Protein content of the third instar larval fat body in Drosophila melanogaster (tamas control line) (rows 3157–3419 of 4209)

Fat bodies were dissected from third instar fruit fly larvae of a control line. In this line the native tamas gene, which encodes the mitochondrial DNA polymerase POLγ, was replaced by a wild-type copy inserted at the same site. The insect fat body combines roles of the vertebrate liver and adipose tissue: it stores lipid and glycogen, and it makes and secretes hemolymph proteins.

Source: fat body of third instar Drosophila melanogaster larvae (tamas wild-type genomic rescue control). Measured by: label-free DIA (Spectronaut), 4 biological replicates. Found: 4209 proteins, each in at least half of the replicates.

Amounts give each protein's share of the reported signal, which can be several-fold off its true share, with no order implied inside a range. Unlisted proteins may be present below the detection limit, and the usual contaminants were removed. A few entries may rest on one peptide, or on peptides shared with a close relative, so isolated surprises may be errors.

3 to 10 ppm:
{"gene": 13506, "accession": "Q9W259", "protein": "FI23916p1"}
{"gene": "65K", "accession": "A0A0B4LGA2", "protein": "RRM domain-containing protein"}
{"gene": "AANATL2", "accession": "Q9VMG0", "protein": "Arylalkylamine N-acetyltransferase-like 2"}
{"gene": "abs", "accession": "Q9V3C0", "protein": "ATP-dependent RNA helicase abstrakt"}
{"gene": "Acbp3", "accession": "Q9VS22", "protein": "Acyl-CoA binding protein 3, isoform A"}
{"gene": "Acbp6", "accession": "Q9VS21", "protein": "Acyl-CoA binding protein 6, isoform A"}
{"gene": "Alas", "accession": "O18680", "protein": "5-aminolevulinate synthase"}
{"gene": "alc", "accession": "A1Z7Q8", "protein": "Alicorn, isoform A"}
{"gene": "Alg13", "accession": "Q9VAP1", "protein": "N-acetylglucosaminyldiphosphodolichol N-acetylglucosaminyltransferase"}
{"gene": "Alg3", "accession": "Q27333", "protein": "Dolichyl-P-Man:Man5GlcNAc2-PP-dolichol alpha-1,3-mannosyltransferase Alg3"}
{"gene": "alpha-Cat", "accession": "P35220", "protein": "Catenin alpha"}
{"gene": "Amun", "accession": "Q9VYV4", "protein": "Amun, isoform A"}
{"gene": "anon-AE003501.1", "accession": "Q59E43", "protein": "Uncharacterized protein, isoform B"}
{"gene": "ari-1", "accession": "Q94981", "protein": "E3 ubiquitin-protein ligase ariadne-1"}
{"gene": "Arl6IP1", "accession": "Q9VES1", "protein": "ADP-ribosylation factor-like protein 6-interacting protein 1"}
{"gene": "Arp10", "accession": "Q9VWE8", "protein": "Actin-related protein 10, isoform A"}
{"gene": "Ask1", "accession": "Q7KSB7", "protein": "Apoptotic signal-regulating kinase 1, isoform B"}
{"gene": "Atg1", "accession": "Q8MQJ7", "protein": "Non-specific serine/threonine protein kinase"}
{"gene": "BcDNA.GH08385", "accession": "Q9Y124", "protein": "BcDNA.GH08385"}
{"gene": "BcDNA:AT09463", "accession": "Q9VDT4", "protein": "Uncharacterized protein, isoform A"}
{"gene": "BcDNA:AT18611", "accession": "Q8MKJ9", "protein": "AT18611p"}
{"gene": "BcDNA:GH22993", "accession": "A0A0B4KF65", "protein": "Elongation of very long chain fatty acids protein"}
{"gene": "BcDNA:LD24586", "accession": "Q8I937", "protein": "Ribosome biogenesis regulatory protein"}
{"gene": "BcDNA:RE40923", "accession": "Q8I0T1", "protein": "RE40923p"}
{"gene": "BcDNA:RE44624", "accession": "M9PB89", "protein": "Uncharacterized protein, isoform B"}
{"gene": "BcDNA:SD10385", "accession": "M9PCE7", "protein": "Solute carrier family 66 member 2"}
{"gene": "beta-Man", "accession": "A0A0B4KGF7", "protein": "Beta-Mannosidase, isoform H"}
{"gene": "Bruce", "accession": "A0A0B4KFQ0", "protein": "BIR repeat containing ubiquitin-conjugating enzyme, isoform E"}
{"gene": "Caper", "accession": "Q9VM49", "protein": "Caper, isoform A"}
{"gene": "caz", "accession": "Q27294", "protein": "RNA-binding protein cabeza"}
{"gene": "Ccz1", "accession": "Q9VZL5", "protein": "Vacuolar fusion protein CCZ1 homolog"}
{"gene": "Cdk1", "accession": "P23572", "protein": "Cyclin-dependent kinase 1"}
{"gene": "Cdlc2", "accession": "O96860", "protein": "Dynein light chain 2, cytoplasmic"}
{"gene": "CG10214", "accession": "Q9VCI0", "protein": "Probable oligoribonuclease"}
{"gene": "CG13601", "accession": "Q9VCG3", "protein": "Putative OPA3-like protein CG13603"}
{"gene": "CG13926", "accession": "Q9W0C7", "protein": "Protein OPI10 homolog"}
{"gene": "CG14762-RA", "accession": "D0Z756", "protein": "MIP14966p"}
{"gene": "CG30010", "accession": "Q8MKL1", "protein": "UPF0598 protein CG30010"}
{"gene": "CG31879", "accession": "Q7KTG0", "protein": "LD45607p"}
{"gene": "CG3224", "accession": "Q9W3Y0", "protein": "Zinc finger protein 593 homolog"}
{"gene": "CG33090", "accession": "Q7KT91", "protein": "Non-lysosomal glucosylceramidase"}
{"gene": "CG3434", "accession": "Q9VSZ6", "protein": "Queuine tRNA-ribosyltransferase accessory subunit 2"}
{"gene": "CG3527", "accession": "Q9W4J5", "protein": "Ribosomal RNA small subunit methyltransferase NEP1"}
{"gene": "CG4364", "accession": "Q9VL96", "protein": "Pescadillo homolog"}
{"gene": "CG7194", "accession": "Q9VSH0", "protein": "Cyclic GMP-AMP synthase-like protein"}
{"gene": "CG8005", "accession": "Q9VSF4", "protein": "Probable deoxyhypusine synthase"}
{"gene": "CG8306", "accession": "Q960W6", "protein": "Putative fatty acyl-CoA reductase CG8306"}
{"gene": "CG8966", "accession": "B7Z0Q4", "protein": "Kin of rumpel, isoform B"}
{"gene": "cg9143", "accession": "Q6NQY9", "protein": "RNA helicase"}
{"gene": "CG9798", "accession": "Q95T98", "protein": "Elongation of very long chain fatty acids protein"}
{"gene": "CG9853", "accession": "Q9VN19", "protein": "Golgi to ER traffic protein 4 homolog"}
{"gene": "Cht11", "accession": "Q9W3V1", "protein": "Chitinase 11"}
{"gene": "Cog1", "accession": "Q9VGC3", "protein": "Conserved oligomeric Golgi complex subunit 1"}
{"gene": "Cog2", "accession": "Q9VF78", "protein": "Conserved oligomeric Golgi complex subunit 2"}
{"gene": "Cog3", "accession": "Q961G1", "protein": "Conserved oligomeric Golgi complex subunit 3"}
{"gene": "Cog7", "accession": "Q9VAD6", "protein": "Conserved oligomeric Golgi complex subunit 7"}
{"gene": "Cp190", "accession": "Q24478", "protein": "Centrosome-associated zinc finger protein Cp190"}
{"gene": "Cpr47Ec", "accession": "A1Z8H4", "protein": "Cuticular protein 47Ec"}
{"gene": "Cpr65Av", "accession": "Q8I0P8", "protein": "Cuticular protein 65Av"}
{"gene": "CT33083", "accession": "Q9VBT8", "protein": "IP11925p"}
{"gene": "Ctr9", "accession": "Q7K0X3", "protein": "Ctr9, isoform A"}
{"gene": "Cul4", "accession": "Q5BI50", "protein": "Cullin 4, isoform A"}
{"gene": "cv-d", "accession": "Q9VF24", "protein": "Crossveinless d"}
{"gene": "Cyp6v1", "accession": "Q9VRB3", "protein": "Probable cytochrome P450 6v1"}
{"gene": "Dbp21E2", "accession": "Q9VPT3", "protein": "DEAD box protein 21E2"}
{"gene": "DCTN6-p27", "accession": "Q9VIZ1", "protein": "Dynactin subunit 6"}
{"gene": "Dg", "accession": "A0A0C4DHF6", "protein": "Alpha-dystroglycan"}
{"gene": "dia", "accession": "P48608", "protein": "Protein diaphanous"}
{"gene": "Dif", "accession": "P98149", "protein": "Dorsal-related immunity factor Dif"}
{"gene": "DIP2", "accession": "Q9W0S9", "protein": "Disco-interacting protein 2"}
{"gene": "Dmel\\CG10098", "accession": "Q9VI64", "protein": "LD30995p"}
{"gene": "Dmel\\CG10286", "accession": "Q9VI15", "protein": "GH12023p"}
{"gene": "Dmel\\CG10463", "accession": "Q9VIS4", "protein": "tRNA-dihydrouridine(47) synthase"}
{"gene": "Dmel\\CG10562", "accession": "Q961Q8", "protein": "GH10454p"}
{"gene": "Dmel\\CG10660", "accession": "M9PI40", "protein": "Uncharacterized protein, isoform B"}
{"gene": "Dmel\\CG10814", "accession": "Q7K4A8", "protein": "LP01339p"}
{"gene": "Dmel\\CG1092", "accession": "Q9VMZ9", "protein": "RE36666p"}
{"gene": "Dmel\\CG11313", "accession": "A0A0B4KI65", "protein": "CLIP domain-containing serine protease"}
{"gene": "Dmel\\CG11327", "accession": "Q9VM98", "protein": "AT06841p1"}
{"gene": "Dmel\\CG11523", "accession": "Q9VNV2", "protein": "GEO05133p1"}
{"gene": "Dmel\\CG11964", "accession": "Q9VHJ7", "protein": "LD41978p"}
{"gene": "Dmel\\CG1265", "accession": "Q9VZF3", "protein": "Solute carrier family 66 member 3"}
{"gene": "Dmel\\CG12715", "accession": "Q9VYH4", "protein": "Glycosyltransferase family 92 protein"}
{"gene": "Dmel\\CG13068", "accession": "Q9VV10", "protein": "IP20362p"}
{"gene": "Dmel\\CG13605", "accession": "Q9VCD3", "protein": "LP20373p"}
{"gene": "Dmel\\CG14095", "accession": "Q9VVZ4", "protein": "Uncharacterized protein"}
{"gene": "Dmel\\CG15386", "accession": "Q9VQ88", "protein": "Ubiquinol-cytochrome-c reductase complex assembly factor 3"}
{"gene": "Dmel\\CG1671", "accession": "Q7JQT9", "protein": "LD47550p"}
{"gene": "Dmel\\CG16762", "accession": "Q9W012", "protein": "LP12691p"}
{"gene": "Dmel\\CG16953", "accession": "Q9VDK9", "protein": "GH12359p"}
{"gene": "Dmel\\CG17127", "accession": "Q9VKQ2", "protein": "Uncharacterized protein, isoform A"}
{"gene": "Dmel\\CG17544", "accession": "Q9VIX4", "protein": "Acyl-coenzyme A oxidase"}
{"gene": "Dmel\\CG17751", "accession": "Q9VDV8", "protein": "MFS domain-containing protein"}
{"gene": "Dmel\\CG18180", "accession": "Q9VT25", "protein": "Peptidase S1 domain-containing protein"}
{"gene": "Dmel\\CG18596", "accession": "Q9VD22", "protein": "LP02352p"}
{"gene": "Dmel\\CG18731", "accession": "Q9VAI3", "protein": "FI06539p"}
{"gene": "Dmel\\CG1951", "accession": "Q9VAR0", "protein": "LD39455p"}
{"gene": "Dmel\\CG2201", "accession": "Q2PDP3", "protein": "Uncharacterized protein, isoform E"}
{"gene": "Dmel\\CG2794", "accession": "Q9VPR3", "protein": "PfkB domain-containing protein"}
{"gene": "Dmel\\CG2875", "accession": "Q9W4R1", "protein": "LD21615p"}
{"gene": "Dmel\\CG2921", "accession": "Q9W298", "protein": "Sugar phosphate phosphatase"}
{"gene": "Dmel\\CG3071", "accession": "Q9W4Z9", "protein": "U3 small nucleolar RNA-associated protein 15 homolog"}
{"gene": "Dmel\\CG32195", "accession": "Q8IQS5", "protein": "Uncharacterized protein, isoform A"}
{"gene": "Dmel\\CG32448", "accession": "Q8IPS9", "protein": "Small integral membrane protein 8"}
{"gene": "Dmel\\CG33056", "accession": "Q86BG8", "protein": "Terminal ADP-ribose protein glycohydrolase 2, isoform C"}
{"gene": "Dmel\\CG33217", "accession": "Q8MS38", "protein": "RE15216p"}
{"gene": "Dmel\\CG3356", "accession": "Q9W196", "protein": "HECT-type E3 ubiquitin transferase"}
{"gene": "Dmel\\CG3436", "accession": "Q9VPL0", "protein": "U5 small nuclear ribonucleoprotein 40 kDa protein"}
{"gene": "Dmel\\CG34423", "accession": "E1JGT3", "protein": "ATP synthase F1 subunit epsilon"}
{"gene": "Dmel\\CG3448", "accession": "Q9VSZ2", "protein": "RE59279p"}
{"gene": "Dmel\\CG3632", "accession": "A8JV04", "protein": "Phosphatidylinositol-3-phosphate phosphatase"}
{"gene": "Dmel\\CG44245", "accession": "Q9W2J5", "protein": "Uncharacterized protein, isoform A"}
{"gene": "Dmel\\CG4438", "accession": "Q9VLC4", "protein": "IP07252p"}
{"gene": "Dmel\\CG44956", "accession": "A0A0B4LH27", "protein": "Salivary gland-derived secreted factor"}
{"gene": "Dmel\\CG4872", "accession": "Q8SY58", "protein": "Ketimine reductase mu-crystallin"}
{"gene": "Dmel\\CG4884", "accession": "Q9VAX9", "protein": "MIP05919p"}
{"gene": "Dmel\\CG4908", "accession": "Q9VL22", "protein": "BCS1-like protein"}
{"gene": "Dmel\\CG5726", "accession": "Q7JRH5", "protein": "RE28271p"}
{"gene": "Dmel\\CG5849", "accession": "Q9VD87", "protein": "Aminopeptidase"}
{"gene": "Dmel\\CG5850", "accession": "A0A6H2EIL3", "protein": "Uncharacterized protein, isoform H"}
{"gene": "Dmel\\CG6310", "accession": "Q8T4C9", "protein": "AT03632p"}
{"gene": "Dmel\\CG6409", "accession": "Q9VTC3", "protein": "GH07049p"}
{"gene": "Dmel\\CG6607", "accession": "Q9VC66", "protein": "Coiled-coil domain-containing protein 128"}
{"gene": "Dmel\\CG7882", "accession": "Q0IGX4", "protein": "IP16073p"}
{"gene": "Dmel\\CG8768", "accession": "Q8T0N5", "protein": "GH17516p"}
{"gene": "Dmel\\CG9147", "accession": "Q9VMI0", "protein": "Uncharacterized protein, isoform A"}
{"gene": "Dmel\\CG9300", "accession": "Q9VW10", "protein": "Nucleolar protein 11"}
{"gene": "dMPC2", "accession": "Q9VHB2", "protein": "Mitochondrial pyruvate carrier"}
{"gene": "dsb", "accession": "A8JNI3", "protein": "Debris buster, isoform D"}
{"gene": "Dus2", "accession": "Q9VY45", "protein": "Dihydrouridine synthase 2, isoform A"}
{"gene": "ecd", "accession": "Q9W032", "protein": "Protein ecdysoneless"}
{"gene": "EG:125H10.1", "accession": "O76874", "protein": "SD17974p"}
{"gene": "Exo70", "accession": "Q9VSJ8", "protein": "Exocyst complex component 7"}
{"gene": "fliI", "accession": "Q24020", "protein": "Protein flightless-1"}
{"gene": "Fntb", "accession": "Q9VEV7", "protein": "Protein farnesyltransferase subunit beta"}
{"gene": "foxo", "accession": "Q95V55", "protein": "Forkhead box protein O"}
{"gene": "fry", "accession": "Q9VT28", "protein": "Protein furry"}
{"gene": "Fuca", "accession": "Q9VTJ4", "protein": "Putative alpha-L-fucosidase"}
{"gene": "galla-1", "accession": "Q9V968", "protein": "MIP18 family protein galla-1"}
{"gene": "gas", "accession": "Q9W243", "protein": "carboxylesterase"}
{"gene": "gek", "accession": "Q9W1B0", "protein": "Serine/threonine-protein kinase Genghis Khan"}
{"gene": "Gnf1", "accession": "P35600", "protein": "Replication factor C subunit 1"}
{"gene": "gro", "accession": "P16371", "protein": "Protein groucho"}
{"gene": "Hcf", "accession": "Q9V4C8", "protein": "Host cell factor"}
{"gene": "HemK2", "accession": "Q9VQF8", "protein": "Methyltransferase HEMK2"}
{"gene": "hep", "accession": "Q23977", "protein": "Dual specificity mitogen-activated protein kinase kinase hemipterous"}
{"gene": "hfp", "accession": "Q8T6B9", "protein": "Poly(U)-binding-splicing factor hfp"}
{"gene": "HmgZ", "accession": "Q06943", "protein": "High mobility group protein Z"}
{"gene": "hoe1", "accession": "Q8I930", "protein": "GH14147p"}
{"gene": "htt", "accession": "Q9V3N4", "protein": "Huntingtin, isoform A"}
{"gene": "IKKepsilon", "accession": "Q9V3Y8", "protein": "FI05319p"}
{"gene": "IleRS-m", "accession": "Q9VUY4", "protein": "Isoleucyl-tRNA synthetase"}
{"gene": "indra", "accession": "Q8IRH5", "protein": "Zinc finger protein indra"}
{"gene": "ine", "accession": "Q9VR07", "protein": "Sodium- and chloride-dependent GABA transporter ine"}
{"gene": "Ip259", "accession": "O76994", "protein": "Ribosome biogenesis protein NSA2 homolog"}
{"gene": "Kal1", "accession": "Q9VCC7", "protein": "FI03681p"}
{"gene": "kermit", "accession": "Q7JX82", "protein": "GH21964p"}
{"gene": "l(3)02640", "accession": "Q9W0G4", "protein": "Hydroxymethylbilane synthase"}
{"gene": "Lk6", "accession": "Q9VGI4", "protein": "non-specific serine/threonine protein kinase"}
{"gene": "LRR", "accession": "A0A0B4KEE7", "protein": "Leucine-rich repeat, isoform F"}
{"gene": "LysE/LysD/LysB", "accession": "P37159", "protein": "Lysozyme E"}
{"gene": "mago", "accession": "P49028", "protein": "Protein mago nashi"}
{"gene": "magu", "accession": "A4UZB1", "protein": "Magu, isoform F"}
{"gene": "Mal-A6", "accession": "A1Z7F1", "protein": "Maltase A6, isoform C"}
{"gene": "Mal-B2", "accession": "A0A4P1SA55", "protein": "Maltase B2, isoform E"}
{"gene": "Map60", "accession": "Q7K180", "protein": "LD02709p"}
{"gene": "Mcm6", "accession": "Q9V461", "protein": "DNA replication licensing factor Mcm6"}
{"gene": "Membrin", "accession": "Q9VRL2", "protein": "Probable Golgi SNAP receptor complex member 2"}
{"gene": "MESK2", "accession": "Q8IRK7", "protein": "Misexpression suppressor of KSR 2, isoform D"}
{"gene": "MetRS-m", "accession": "Q9VFL5", "protein": "Methionine--tRNA ligase, mitochondrial"}
{"gene": "mIF3", "accession": "A0A384ZD34", "protein": "Mitochondrial translation initiation factor 3, isoform C"}
{"gene": "mio", "accession": "Q9VQ89", "protein": "GATOR2 complex protein Mio"}
{"gene": "Mipp1", "accession": "Q9VV72", "protein": "Multiple inositol polyphosphate phosphatase 1"}
{"gene": "Mipp2", "accession": "Q9W438", "protein": "2,3-bisphosphoglycerate 3-phosphatase"}
{"gene": "Miro", "accession": "Q8IMX7", "protein": "Mitochondrial Rho GTPase"}
{"gene": "Mlp84B", "accession": "Q24400", "protein": "Muscle LIM protein Mlp84B"}
{"gene": "mmy", "accession": "Q8IPJ6", "protein": "Mummy, isoform B"}
{"gene": "Mocs2A", "accession": "P0C919", "protein": "Molybdopterin synthase sulfur carrier subunit"}
{"gene": "mod(mdg4)", "accession": "Q86B87", "protein": "Modifier of mdg4"}
{"gene": "mop", "accession": "Q9VUH6", "protein": "Myopic"}
{"gene": "mRpL11", "accession": "Q9VFJ2", "protein": "Large ribosomal subunit protein uL11m"}
{"gene": "mRpL13", "accession": "Q9VJ38", "protein": "Large ribosomal subunit protein uL13m"}
{"gene": "mRpL35", "accession": "Q8MS27", "protein": "Large ribosomal subunit protein bL35m"}
{"gene": "mRpL45", "accession": "Q9VCX3", "protein": "Large ribosomal subunit protein mL45"}
{"gene": "mRpL49", "accession": "Q9VYI3", "protein": "Large ribosomal subunit protein mL49"}
{"gene": "mRpS6", "accession": "Q9VZD5", "protein": "Small ribosomal subunit protein bS6m"}
{"gene": "mt:ATPase6", "accession": "P00850", "protein": "ATP synthase subunit a"}
{"gene": "MTPAP", "accession": "O46102", "protein": "Poly(A) RNA polymerase, mitochondrial"}
{"gene": "mTTF", "accession": "Q9V3F3", "protein": "Transcription termination factor, mitochondrial"}
{"gene": "Muted", "accession": "Q0KI28", "protein": "Biogenesis of lysosome-related organelles complex 1 subunit 5"}
{"gene": "Nct", "accession": "Q9VC27", "protein": "Nicastrin"}
{"gene": "ND-MNLL", "accession": "Q9W3N7", "protein": "Complex I-MNLL"}
{"gene": "nemy", "accession": "Q0E9A2", "protein": "No extended memory, isoform C"}
{"gene": "Nmnat", "accession": "Q9VC03", "protein": "Nicotinamide-nucleotide adenylyltransferase"}
{"gene": "Npc2h", "accession": "Q9VA41", "protein": "GEO08227p1"}
{"gene": "Nup160", "accession": "Q9VKJ3", "protein": "Nuclear pore complex protein Nup160 homolog"}
{"gene": "Nup44A", "accession": "Q7K2X8", "protein": "Nucleoporin seh1"}
{"gene": "Oatp58Dc", "accession": "Q9W269", "protein": "Solute carrier organic anion transporter family member"}
{"gene": "Obsc", "accession": "A8DYP0", "protein": "Protein Obscurin"}
{"gene": "ome", "accession": "Q9VUH1", "protein": "Venom dipeptidyl peptidase 4"}
{"gene": "Pdk1", "accession": "Q9W0V1", "protein": "3-phosphoinositide-dependent protein kinase 1"}
{"gene": "Pex16", "accession": "Q9VPB9", "protein": "Peroxisomal membrane protein PEX16"}
{"gene": "Pgant3", "accession": "Q9Y117", "protein": "Polypeptide N-acetylgalactosaminyltransferase 3"}
{"gene": "PheRS-m", "accession": "O16129", "protein": "Probable phenylalanine--tRNA ligase, mitochondrial"}
{"gene": "pins", "accession": "Q9VB22", "protein": "LD33695p"}
{"gene": "PKD", "accession": "A0A0B4KHC3", "protein": "Serine/threonine-protein kinase"}
{"gene": "PlexB", "accession": "Q9V4A7", "protein": "Plexin-B"}
{"gene": "Polr2A", "accession": "P04052", "protein": "DNA-directed RNA polymerase II subunit RPB1"}
{"gene": "Pomp", "accession": "Q9VIJ5", "protein": "GEO05038p1"}
{"gene": "PPP4R2r", "accession": "Q9W2U4", "protein": "Serine/threonine-protein phosphatase 4 regulatory subunit 2"}
{"gene": "Prp6", "accession": "Q9VVU6", "protein": "PRP6 homolog"}
{"gene": "qtc", "accession": "Q9VMU5", "protein": "Protein quick-to-court"}
{"gene": "Ranbp21", "accession": "Q9VWE7", "protein": "LD26789p"}
{"gene": "Rcd-1", "accession": "Q7JVP2", "protein": "CCR4-NOT transcription complex subunit 9"}
{"gene": "retm", "accession": "Q9VMD6", "protein": "Protein real-time"}
{"gene": "rho-7", "accession": "A1Z8R8", "protein": "Presenilins-associated rhomboid-like protein, mitochondrial"}
{"gene": "RhoGAP1A", "accession": "Q29QE1", "protein": "GH15984p"}
{"gene": "RhoGAPp190", "accession": "Q9VX32", "protein": "Rho GTPase-activating protein 190"}
{"gene": "ric8a", "accession": "Q9W358", "protein": "Chaperone Ric-8"}
{"gene": "RNaseX25", "accession": "Q9VSC3", "protein": "Ribonuclease X25"}
{"gene": "RnrL", "accession": "P48591", "protein": "Ribonucleoside-diphosphate reductase large subunit"}
{"gene": "Roc2", "accession": "Q7JWH5", "protein": "RING-box protein 2"}
{"gene": "RPA2", "accession": "Q9VIH1", "protein": "CG9273 protein"}
{"gene": "Sas10", "accession": "Q9I7W5", "protein": "Something about silencing protein 10"}
{"gene": "Sdhaf3", "accession": "Q8SZ16", "protein": "Succinate dehydrogenase assembly factor 3, mitochondrial"}
{"gene": "sdk", "accession": "O97394", "protein": "Protein sidekick"}
{"gene": "Sec3", "accession": "Q9VVG4", "protein": "Exocyst complex component 1"}
{"gene": "Sem1", "accession": "Q9VM46", "protein": "Probable 26S proteasome complex subunit sem1"}
{"gene": "Sgs3", "accession": "P02840", "protein": "Salivary glue protein Sgs-3"}
{"gene": "Shc", "accession": "Q9V3C8", "protein": "DShc protein"}
{"gene": "Sin3A", "accession": "A0A0B4K765", "protein": "Sin3A, isoform G"}
{"gene": "SKI3", "accession": "Q6NNB2", "protein": "LP07472p"}
{"gene": "SLO2", "accession": "A0A0B4JD38", "protein": "Slowpoke 2, isoform F"}
{"gene": "Smg5", "accession": "Q9V414", "protein": "LD36341p"}
{"gene": "Smu1", "accession": "Q9VE18", "protein": "WD40 repeat-containing protein SMU1"}
{"gene": "Snapin", "accession": "Q9VQF9", "protein": "SNAPIN protein homolog"}
{"gene": "snRNP-U1-70K", "accession": "P17133", "protein": "U1 small nuclear ribonucleoprotein 70 kDa"}
{"gene": "sog", "accession": "Q24025", "protein": "Dorsal-ventral patterning protein Sog"}
{"gene": "spin", "accession": "Q9GQQ0", "protein": "Protein spinster"}
{"gene": "Spn42Dd", "accession": "Q7YTY6", "protein": "Serine protease inhibitor 42Dd"}
{"gene": "Spt6", "accession": "Q9W420", "protein": "Transcription elongation factor SPT6"}
{"gene": "spz", "accession": "P48607", "protein": "Protein spaetzle"}
{"gene": "Swip-1", "accession": "Q9VJ26", "protein": "EF-hand domain-containing protein D2 homolog"}
{"gene": "syd", "accession": "Q9GQF1", "protein": "JNK-interacting protein 3"}
{"gene": "Tango4", "accession": "Q9VYQ9", "protein": "Pleiotropic regulator 1"}
{"gene": "TBCD", "accession": "Q9VQ78", "protein": "Tubulin-specific chaperone D"}
{"gene": "TBPH", "accession": "Q8SXP8", "protein": "TAR DNA-binding protein 43"}
{"gene": "Tdrd3", "accession": "Q9VUH8", "protein": "Tudor domain-containing protein 3"}
{"gene": "TfIIA-L", "accession": "P52654", "protein": "Transcription initiation factor IIA subunit 1"}
{"gene": "Tg", "accession": "Q8IPH0", "protein": "Transglutaminase, isoform B"}
{"gene": "tho2", "accession": "E2QCS8", "protein": "THO complex subunit 2"}
{"gene": "Tmem131", "accession": "Q9V7H4", "protein": "Transmembrane protein 131 homolog"}
{"gene": "Tmem186", "accession": "Q059A4", "protein": "Transmembrane protein 186"}
{"gene": "tmn", "accession": "Q8I0D4", "protein": "RE20510p"}
{"gene": "Tox4", "accession": "Q9W0D2", "protein": "LP01188p"}
{"gene": "Trmt112", "accession": "Q9VP65", "protein": "Multifunctional methyltransferase subunit TRM112-like protein"}
{"gene": "tyf", "accession": "Q9W4M7", "protein": "Twenty-four, isoform B"}
{"gene": "U4-U6-60K", "accession": "Q9VVI0", "protein": "SD09427p"}
{"gene": "Ugt49C1", "accession": "Q9W2J3", "protein": "UDP-glucuronosyltransferase"}
{"gene": "Vajk2", "accession": "Q8SZM2", "protein": "RH04334p"}
{"gene": "Vps16A", "accession": "Q9VHG1", "protein": "Vacuolar protein sorting-associated protein 16 homolog"}
{"gene": "Zasp66", "accession": "E1JI73", "protein": "FI20184p1"}
{"gene": "Zfrp8", "accession": "Q9W1A3", "protein": "Zinc finger protein RP-8, isoform A"}